**Probable T-complex protein 1 subunit eta (cct7) in Schizosaccharomyces pombe**

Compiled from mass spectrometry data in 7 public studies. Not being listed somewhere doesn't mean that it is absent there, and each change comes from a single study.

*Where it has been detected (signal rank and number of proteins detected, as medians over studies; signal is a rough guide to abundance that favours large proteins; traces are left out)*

- cultured cells: #360 of 1800 (4 studies, 310 to 390)

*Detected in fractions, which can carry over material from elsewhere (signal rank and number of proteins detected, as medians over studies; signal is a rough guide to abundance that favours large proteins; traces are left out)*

- cultured cells, culture medium: #470 of 2800 (1 study)

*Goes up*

- phosphate starvation for 12 h vs phosphate-replete medium — culture medium of Schizosaccharomyces pombe cells grown in defined synthetic medium for 12 h — 1.9-fold (n=3)

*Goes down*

- phosphate-free medium for 12 h vs before starvation — Schizosaccharomyces pombe whole-cell lysates — 1.4-fold
- phosphate-free medium for 24 h vs before starvation — Schizosaccharomyces pombe whole-cell lysates — 1.6-fold

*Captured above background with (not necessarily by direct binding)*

- Epe1-GFP pull-down vs untagged control — anti-GFP pull-downs from Schizosaccharomyces pombe cells — 2-fold (n=3)
- Epe1ΔN150-GFP pull-down vs untagged control — anti-GFP pull-downs from Schizosaccharomyces pombe cells — 5.9-fold (n=3)